## Streptomyces coelicolor SCO6621 (Pyrrolo-quinoline quinone repeat domain-containing protein)

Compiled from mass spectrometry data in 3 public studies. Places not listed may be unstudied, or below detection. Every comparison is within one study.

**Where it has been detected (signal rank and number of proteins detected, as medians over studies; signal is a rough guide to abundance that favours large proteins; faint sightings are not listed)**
cultured cells — no. 1000 of 1800 (2 studies, 930 to 1200)

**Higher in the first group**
strain 2H1A vs wild type, in Streptomyces coelicolor colonies grown on SFM agar: 3-fold (n=3)
strain 8H1B vs wild type, in Streptomyces coelicolor colonies grown on SFM agar: 1.9-fold (n=3)
strain 9H1B vs wild type, in Streptomyces coelicolor colonies grown on SFM agar: 2-fold (n=3)

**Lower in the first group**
strain 2H1I vs wild type, in Streptomyces coelicolor colonies grown on SFM agar: 2.7-fold (n=3)
strain 9H1A vs wild type, in Streptomyces coelicolor colonies grown on SFM agar: 2.5-fold (n=3)